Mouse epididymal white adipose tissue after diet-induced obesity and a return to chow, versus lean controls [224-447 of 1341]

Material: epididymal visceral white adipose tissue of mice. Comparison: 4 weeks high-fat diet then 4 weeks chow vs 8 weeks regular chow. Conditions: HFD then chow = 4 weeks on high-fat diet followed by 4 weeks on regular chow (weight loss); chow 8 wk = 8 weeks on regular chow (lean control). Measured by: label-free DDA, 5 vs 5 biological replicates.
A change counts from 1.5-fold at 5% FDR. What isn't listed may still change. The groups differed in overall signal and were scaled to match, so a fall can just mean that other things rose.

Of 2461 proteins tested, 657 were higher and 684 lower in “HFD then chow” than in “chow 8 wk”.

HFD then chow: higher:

| Gene name | Accession | Description | Factor |
| --- | --- | --- | --- |
| Prkar1a | Q9DBC7 | cAMP-dependent protein kinase type I-alpha regulatory subunit | 7.5-fold |
| Elmo2 | Q8BHL5 | Engulfment and cell motility protein 2 | 7.5-fold |
| Myo1g | Q5SUA5 | Unconventional myosin-Ig | 7.4-fold |
| Prcp | Q7TMR0 | Lysosomal Pro-X carboxypeptidase | 7.4-fold |
| Tpd52 | Q62393 | Tumor protein D52 | 7.4-fold |
| Plekho2 | Q8K124 | Pleckstrin homology domain-containing family O member 2 | 7.1-fold |
| Numa1 | E9Q7G0 | Nuclear mitotic apparatus protein 1 | 7.1-fold |
| Clic1 | Q9Z1Q5 | Chloride intracellular channel protein 1 | 7.1-fold |
| Ap2a1 | P17426 | AP-2 complex subunit alpha-1 | 7-fold |
| Coq6 | Q8R1S0 | Ubiquinone biosynthesis monooxygenase COQ6, mitochondrial | 6.9-fold |
| Fermt3 | Q8K1B8 | Fermitin family homolog 3 | 6.9-fold |
| Chd4 | Q6PDQ2 | Chromodomain-helicase-DNA-binding protein 4 | 6.8-fold |
| Niban2 | Q8R1F1 | Protein Niban 2 | 6.8-fold |
| Lgals3 | P16110 | Galectin-3 | 6.8-fold |
| Ngly1 | Q9JI78 | Peptide-N(4)-(N-acetyl-beta-glucosaminyl)asparagine amidase | 6.7-fold |
| Arpc3 | Q9JM76 | Actin-related protein 2/3 complex subunit 3 | 6.6-fold |
| Adgra2 | Q91ZV8 | Adhesion G protein-coupled receptor A2 | 6.6-fold |
| Lcp1 | Q61233 | Plastin-2 | 6.5-fold |
| Rbm8a | Q9CWZ3 | RNA-binding protein 8A | 6.4-fold |
| Smpdl3a | P70158 | Cyclic GMP-AMP phosphodiesterase SMPDL3A | 6.4-fold |
| Npc1 | O35604 | NPC intracellular cholesterol transporter 1 | 6.4-fold |
| Ckb | Q04447 | Creatine kinase B-type | 6.3-fold |
| Cd14 | P10810 | Monocyte differentiation antigen CD14 | 6.3-fold |
| Emilin1 | Q99K41 | EMILIN-1 | 6.3-fold |
| Arhgef2 | Q60875 | Rho guanine nucleotide exchange factor 2 | 6.3-fold |
| Coro7 | Q9D2V7 | Coronin-7 | 6.2-fold |
| Ptprj | Q64455 | Receptor-type tyrosine-protein phosphatase eta | 6.2-fold |
| Washc2 | Q6PGL7 | WASH complex subunit 2 | 6.2-fold |
| Txnrd1 | Q9JMH6 | Thioredoxin reductase 1, cytoplasmic | 6.1-fold |
| Itgam | P05555 | Integrin alpha-M | 6-fold |
| Ptk2b | Q9QVP9 | Protein-tyrosine kinase 2-beta | 6-fold |
| Hmga1 | P17095 | High mobility group protein HMG-I/HMG-Y | 5.9-fold |
| Rps12 | P63323 | Small ribosomal subunit protein eS12 | 5.9-fold |
| Prdx1 | P35700 | Peroxiredoxin-1 | 5.8-fold |
| Hexb | P20060 | Beta-hexosaminidase subunit beta | 5.8-fold |
| Got1 | P05201 | Aspartate aminotransferase, cytoplasmic | 5.8-fold |
| Prdx4 | O08807 | Peroxiredoxin-4 | 5.8-fold |
| P2rx4 | Q9JJX6 | P2X purinoceptor 4 | 5.7-fold |
| Colec12 | Q8K4Q8 | Collectin-12 | 5.7-fold |
| Dpp7 | Q9ET22 | Dipeptidyl peptidase 2 | 5.6-fold |
| Lrrfip1 | Q3UZ39 | Leucine-rich repeat flightless-interacting protein 1 | 5.6-fold |
| Atp6v0a1 | Q9Z1G4 | V-type proton ATPase 116 kDa subunit a 1 | 5.6-fold |
| Myof | Q69ZN7 | Myoferlin | 5.5-fold |
| Ywhah | P68510 | 14-3-3 protein eta | 5.5-fold |
| Dock2 | Q8C3J5 | Dedicator of cytokinesis protein 2 | 5.4-fold |
| Coro1a | O89053 | Coronin-1A | 5.4-fold |
| Clip1 | Q922J3 | CAP-Gly domain-containing linker protein 1 | 5.4-fold |
| Aldh3b1 | Q80VQ0 | Aldehyde dehydrogenase family 3 member B1 | 5.3-fold |
| Esd | Q9R0P3 | S-formylglutathione hydrolase | 5.3-fold |
| Fbln2 | P37889 | Fibulin-2 | 5.2-fold |
| Plod2 | Q9R0B9 | Procollagen-lysine,2-oxoglutarate 5-dioxygenase 2 | 5.2-fold |
| Wipf1 | Q8K1I7 | WAS/WASL-interacting protein family member 1 | 5.2-fold |
| Gapvd1 | Q6PAR5 | GTPase-activating protein and VPS9 domain-containing protein 1 | 5.1-fold |
| Usp8 | Q80U87 | Ubiquitin carboxyl-terminal hydrolase 8 | 5.1-fold |
| Sh3kbp1 | Q8R550 | SH3 domain-containing kinase-binding protein 1 | 5-fold |
| C1qb | P14106 | Complement C1q subcomponent subunit B | 5-fold |
| Itm2b | O89051 | Integral membrane protein 2B | 5-fold |
| Hal | P35492 | Histidine ammonia-lyase | 4.9-fold |
| Gosr1 | O88630 | Golgi SNAP receptor complex member 1 | 4.9-fold |
| Sash3 | Q8K352 | SAM and SH3 domain-containing protein 3 | 4.8-fold |
| Cbr3 | Q8K354 | Carbonyl reductase [NADPH] 3 | 4.8-fold |
| Nphs1 | Q9QZS7 | Nephrin | 4.8-fold |
| Rab31/Rab22a | Q921E2 | Ras-related protein Rab-31 | 4.8-fold |
| Hspa1a/Hspa1b | Q61696 | Heat shock 70 kDa protein 1A | 4.7-fold |
| Bin2 | D3Z6Q9 | Bridging integrator 2 | 4.7-fold |
| Gas7 | Q60780 | Growth arrest-specific protein 7 | 4.6-fold |
| Eif3i | Q9QZD9 | Eukaryotic translation initiation factor 3 subunit I | 4.6-fold |
| Cd44 | P15379 | CD44 antigen | 4.6-fold |
| Sh3pxd2b | A2AAY5 | SH3 and PX domain-containing protein 2B | 4.6-fold |
| Adss2 | P46664 | Adenylosuccinate synthetase isozyme 2 | 4.6-fold |
| Pcna | P17918 | Proliferating cell nuclear antigen | 4.5-fold |
| Cmas | Q99KK2 | N-acylneuraminate cytidylyltransferase | 4.5-fold |
| Iars1 | Q8BU30 | Isoleucine--tRNA ligase, cytoplasmic | 4.5-fold |
| Iqgap1 | Q9JKF1 | Ras GTPase-activating-like protein IQGAP1 | 4.4-fold |
| Ppp1r12c | Q3UMT1 | Protein phosphatase 1 regulatory subunit 12C | 4.4-fold |
| Srgap2 | Q91Z67 | SLIT-ROBO Rho GTPase-activating protein 2 | 4.4-fold |
| Man2b1 | O09159 | Lysosomal alpha-mannosidase | 4.4-fold |
| Ddx21 | Q9JIK5 | Nucleolar RNA helicase 2 | 4.4-fold |
| Usp39 | Q3TIX9 | Ubiquitin carboxyl-terminal hydrolase 39 | 4.4-fold |
| Stom | P54116 | Stomatin | 4.3-fold |
| Pla2g15 | Q8VEB4 | Lysosomal phospholipase A and acyltransferase | 4.3-fold |
| Arhgdib | Q61599 | Rho GDP-dissociation inhibitor 2 | 4.3-fold |
| Tubb3 | Q9ERD7 | Tubulin beta-3 chain | 4.3-fold |
| Cubn | Q9JLB4 | Cubilin | 4.3-fold |
| Pfas | Q5SUR0 | Phosphoribosylformylglycinamidine synthase | 4.3-fold |
| Eps15l1 | Q60902 | Epidermal growth factor receptor substrate 15-like 1 | 4.3-fold |
| Dclk1 | Q9JLM8 | Serine/threonine-protein kinase DCLK1 | 4.3-fold |
| Arsb | P50429 | Arylsulfatase B | 4.2-fold |
| Golim4 | Q8BXA1 | Golgi integral membrane protein 4 | 4.2-fold |
| Rps21 | Q9CQR2 | Small ribosomal subunit protein eS21 | 4.2-fold |
| Uap1l1 | Q3TW96 | UDP-N-acetylhexosamine pyrophosphorylase-like protein 1 | 4.2-fold |
| P4ha1 | Q60715 | Prolyl 4-hydroxylase subunit alpha-1 | 4.1-fold |
| Hexa | P29416 | Beta-hexosaminidase subunit alpha | 4.1-fold |
| Eif4a3 | Q91VC3 | Eukaryotic initiation factor 4A-III | 4-fold |
| Tmsb10 | Q6ZWY8 | Thymosin beta-10 | 4-fold |
| Raly | Q64012 | RNA-binding protein Raly | 4-fold |
| Epx | P49290 | Eosinophil peroxidase | 4-fold |
| Cybb | Q61093 | NADPH oxidase 2 | 4-fold |
| Ptgr3 | Q8BGC4 | Prostaglandin reductase-3 | 4-fold |
| Nsf | P46460 | Vesicle-fusing ATPase | 4-fold |
| Ckap4 | Q8BMK4 | Cytoskeleton-associated protein 4 | 3.9-fold |
| Flii | Q9JJ28 | Protein flightless-1 homolog | 3.9-fold |
| Sec16a | E9QAT4 | Protein transport protein Sec16A | 3.9-fold |
| Ppt1 | O88531 | Palmitoyl-protein thioesterase 1 | 3.9-fold |
| Osbpl8 | B9EJ86 | Oxysterol-binding protein-related protein 8 | 3.9-fold |
| Acss1 | Q99NB1 | Acetyl-coenzyme A synthetase 2-like, mitochondrial | 3.8-fold |
| Rab3il1 | Q8VDV3 | Guanine nucleotide exchange factor for Rab-3A | 3.8-fold |
| Itga5 | P11688 | Integrin alpha-5 | 3.8-fold |
| Wdr11 | Q8K1X1 | WD repeat-containing protein 11 | 3.8-fold |
| Ryr2 | E9Q401 | Ryanodine receptor 2 | 3.8-fold |
| Hk1 | P17710 | Hexokinase-1 | 3.8-fold |
| Bgn | P28653 | Biglycan | 3.8-fold |

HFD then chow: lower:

| Gene | Protein id | Name | Factor |
| --- | --- | --- | --- |
| Napepld | Q8BH82 | N-acyl-phosphatidylethanolamine-hydrolyzing phospholipase D | 6.6-fold |
| Aifm2 | Q8BUE4 | Ferroptosis suppressor protein 1 | 6.5-fold |
| Clybl | Q8R4N0 | Citramalyl-CoA lyase, mitochondrial | 6.5-fold |
| Ermp1 | Q3UVK0 | Endoplasmic reticulum metallopeptidase 1 | 6.5-fold |
| Pgm1 | Q9D0F9 | Phosphoglucomutase-1 | 6.4-fold |
| Dag1 | Q62165 | Dystroglycan 1 | 6.4-fold |
| Aldh1l1 | Q8R0Y6 | Cytosolic 10-formyltetrahydrofolate dehydrogenase | 6.4-fold |
| Fmo1 | P50285 | Flavin-containing monooxygenase 1 | 6.4-fold |
| Sorbs3 | Q9R1Z8 | Vinexin | 6.3-fold |
| Itga1 | Q3V3R4 | Integrin alpha-1 | 6.2-fold |
| Palmd | Q9JHU2 | Palmdelphin | 6-fold |
| Mest | Q07646 | Mesoderm-specific transcript protein | 6-fold |
| Spr | Q64105 | Sepiapterin reductase | 6-fold |
| Sort1 | Q6PHU5 | Sortilin | 5.9-fold |
| Ppp2r5a | Q6PD03 | Serine/threonine-protein phosphatase 2A 56 kDa regulatory subunit alpha isoform | 5.9-fold |
| Abhd11 | Q8K4F5 | sn-1-specific diacylglycerol lipase ABHD11 | 5.9-fold |
| Palm | Q9Z0P4 | Paralemmin-1 | 5.8-fold |
| Ces1d | Q8VCT4 | Carboxylesterase 1D | 5.7-fold |
| Fyco1 | Q8VDC1 | FYVE and coiled-coil domain-containing protein 1 | 5.6-fold |
| Aoc3 | O70423 | Amine oxidase [copper-containing] 3 | 5.6-fold |
| Sgce | O70258 | Epsilon-sarcoglycan | 5.6-fold |
| Afdn | Q9QZQ1 | Afadin | 5.6-fold |
| Aldh6a1 | Q9EQ20 | Methylmalonate-semialdehyde/malonate-semialdehyde dehydrogenase [acylating], mitochondrial | 5.6-fold |
| Hdhd2 | Q3UGR5 | Haloacid dehalogenase-like hydrolase domain-containing protein 2 | 5.6-fold |
| Gstt2 | Q61133 | Glutathione S-transferase theta-2 | 5.6-fold |
| Gpt | Q8QZR5 | Alanine aminotransferase 1 | 5.5-fold |
| Pcbd1 | P61458 | Pterin-4-alpha-carbinolamine dehydratase | 5.5-fold |
| Mcam | Q8R2Y2 | Cell surface glycoprotein MUC18 | 5.5-fold |
| Plin4 | O88492 | Perilipin-4 | 5.4-fold |
| Mccc2 | Q3ULD5 | Methylcrotonoyl-CoA carboxylase beta chain, mitochondrial | 5.4-fold |
| Acly | Q91V92 | ATP-citrate synthase | 5.3-fold |
| Hsd17b8 | P50171 | (3R)-3-hydroxyacyl-CoA dehydrogenase | 5.3-fold |
| Ttn | A2ASS6 | Titin | 5.2-fold |
| Pygb | Q8CI94 | Glycogen phosphorylase, brain form | 5.2-fold |
| Ablim1 | Q8K4G5 | Actin-binding LIM protein 1 | 5.2-fold |
| Akr7a2 | Q8CG76 | Aflatoxin B1 aldehyde reductase member 2 | 5.1-fold |
| Hagh | Q99KB8 | Hydroxyacylglutathione hydrolase, mitochondrial | 5.1-fold |
| Igf2r | Q07113 | Cation-independent mannose-6-phosphate receptor | 5.1-fold |
| Bphl | Q8R164 | Serine hydrolase BPHL | 5.1-fold |
| Serpinc1 | P32261 | Antithrombin-III | 5.1-fold |
| Sh3glb2 | Q8R3V5 | Endophilin-B2 | 5-fold |
| Pccb | Q99MN9 | Propionyl-CoA carboxylase beta chain, mitochondrial | 5-fold |
| Gstm2 | P15626 | Glutathione S-transferase Mu 2 | 5-fold |
| Cox5b | P19536 | Cytochrome c oxidase subunit 5B, mitochondrial | 5-fold |
| Atl2 | Q6PA06 | Atlastin-2 | 5-fold |
| Myo1c | Q9WTI7 | Unconventional myosin-Ic | 5-fold |
| Maob | Q8BW75 | Amine oxidase [flavin-containing] B | 4.8-fold |
| Trip6 | Q9Z1Y4 | Thyroid receptor-interacting protein 6 | 4.8-fold |
| Selenbp1/Selenbp2 | P17563 | Methanethiol oxidase | 4.8-fold |
| Rras | P10833 | Ras-related protein R-Ras | 4.8-fold |
| Acad10 | Q8K370 | Acyl-CoA dehydrogenase family member 10 | 4.8-fold |
| Ndufv1 | Q91YT0 | NADH dehydrogenase [ubiquinone] flavoprotein 1, mitochondrial | 4.7-fold |
| Grhpr | Q91Z53 | Glyoxylate reductase/hydroxypyruvate reductase | 4.7-fold |
| Bckdk | O55028 | Branched-chain alpha-ketoacid dehydrogenase kinase | 4.7-fold |
| Gpat3 | Q8C0N2 | Glycerol-3-phosphate acyltransferase 3 | 4.7-fold |
| Tln2 | Q71LX4 | Talin-2 | 4.7-fold |
| Col15a1 | O35206 | Collagen alpha-1(XV) chain | 4.7-fold |
| Dhdh | Q9DBB8 | Trans-1,2-dihydrobenzene-1,2-diol dehydrogenase | 4.7-fold |
| Prkaca | P05132 | cAMP-dependent protein kinase catalytic subunit alpha | 4.6-fold |
| Hint2 | Q9D0S9 | Adenosine 5'-monophosphoramidase HINT2 | 4.6-fold |
| Ppp2ca/Ppp2cb | P63330 | Serine/threonine-protein phosphatase 2A catalytic subunit alpha isoform | 4.6-fold |
| Lpgat1 | Q91YX5 | Acyl-CoA:lysophosphatidylglycerol acyltransferase 1 | 4.6-fold |
| Iah1 | Q9DB29 | Isoamyl acetate-hydrolyzing esterase 1 homolog | 4.6-fold |
| Fermt2 | Q8CIB5 | Fermitin family homolog 2 | 4.6-fold |
| Bckdha | P50136 | 2-oxoisovalerate dehydrogenase subunit alpha, mitochondrial | 4.5-fold |
| Mmut | P16332 | Methylmalonyl-CoA mutase, mitochondrial | 4.5-fold |
| Sorbs1 | Q62417 | Sorbin and SH3 domain-containing protein 1 | 4.5-fold |
| Aldh1a7 | O35945 | Aldehyde dehydrogenase, cytosolic 1 | 4.5-fold |
| Orm1 | Q60590 | Alpha-1-acid glycoprotein 1 | 4.4-fold |
| Psat1 | Q99K85 | Phosphoserine aminotransferase | 4.4-fold |
| Pakap | O54931 | PALM2-AKAP2 fusion protein | 4.4-fold |
| Kank3 | Q9Z1P7 | KN motif and ankyrin repeat domain-containing protein 3 | 4.4-fold |
| Fads3 | Q9JJE7 | Fatty acid desaturase 3 | 4.4-fold |
| C8b | Q8BH35 | Complement component C8 beta chain | 4.4-fold |
| Hp | Q61646 | Haptoglobin | 4.4-fold |
| Prxl2a | Q9CYH2 | Peroxiredoxin-like 2A | 4.3-fold |
| Pc | Q05920 | Pyruvate carboxylase, mitochondrial | 4.3-fold |
| Serpina3m | Q03734 | Serine protease inhibitor A3M | 4.3-fold |
| Septin4 | P28661 | Septin-4 | 4.3-fold |
| Echdc2 | Q3TLP5 | Enoyl-CoA hydratase domain-containing protein 2, mitochondrial | 4.3-fold |
| Ptpn11 | P35235 | Tyrosine-protein phosphatase non-receptor type 11 | 4.2-fold |
| Auh | Q9JLZ3 | Methylglutaconyl-CoA hydratase, mitochondrial | 4.2-fold |
| L3hypdh | Q9CXA2 | Trans-L-3-hydroxyproline dehydratase | 4.2-fold |
| Setd7 | Q8VHL1 | Histone-lysine N-methyltransferase SETD7 | 4.2-fold |
| Ehd2 | Q8BH64 | EH domain-containing protein 2 | 4.2-fold |
| Scfd2 | Q8BTY8 | Sec1 family domain-containing protein 2 | 4.2-fold |
| Atp1b3 | P97370 | Sodium/potassium-transporting ATPase subunit beta-3 | 4.2-fold |
| Mgll | O35678 | Monoglyceride lipase | 4.2-fold |
| Ctnnb1 | Q02248 | Catenin beta-1 | 4.1-fold |
| Atp13a1 | Q9EPE9 | Endoplasmic reticulum transmembrane helix translocase | 4.1-fold |
| Ak2 | Q9WTP6 | Adenylate kinase 2, mitochondrial | 4.1-fold |
| Ca4 | Q64444 | Carbonic anhydrase 4 | 4.1-fold |
| Oplah | Q8K010 | 5-oxoprolinase | 4.1-fold |
| Sfxn1 | Q99JR1 | Sideroflexin-1 | 4.1-fold |
| D2hgdh | Q8CIM3 | D-2-hydroxyglutarate dehydrogenase, mitochondrial | 4.1-fold |
| Papss2 | O88428 | Bifunctional 3'-phosphoadenosine 5'-phosphosulfate synthase 2 | 4-fold |
| Fah | P35505 | Fumarylacetoacetase | 4-fold |
| Sod3 | O09164 | Extracellular superoxide dismutase [Cu-Zn] | 4-fold |
| Isoc2a | P85094 | Isochorismatase domain-containing protein 2A | 4-fold |
| Rps6ka3 | P18654 | Ribosomal protein S6 kinase alpha-3 | 4-fold |
| Pygl | Q9ET01 | Glycogen phosphorylase, liver form | 4-fold |
| Prkar2b | P31324 | cAMP-dependent protein kinase type II-beta regulatory subunit | 3.9-fold |
| Aimp1 | P31230 | Aminoacyl tRNA synthase complex-interacting multifunctional protein 1 | 3.9-fold |
| Aldh4a1 | Q8CHT0 | Delta-1-pyrroline-5-carboxylate dehydrogenase, mitochondrial | 3.9-fold |
| Apoc3 | P33622 | Apolipoprotein C-III | 3.9-fold |
| Syap1 | Q9D5V6 | Synapse-associated protein 1 | 3.9-fold |
| Cidec | P56198 | Lipid transferase CIDEC | 3.9-fold |
| Pcbp2 | Q61990 | Poly(rC)-binding protein 2 | 3.9-fold |
| Pcca | Q91ZA3 | Propionyl-CoA carboxylase alpha chain, mitochondrial | 3.9-fold |
| Ehhadh | Q9DBM2 | Peroxisomal bifunctional enzyme | 3.9-fold |
| Sdhc | Q9CZB0 | Succinate dehydrogenase cytochrome b560 subunit, mitochondrial | 3.8-fold |
| Pnpla2 | Q8BJ56 | Patatin-like phospholipase domain-containing protein 2 | 3.8-fold |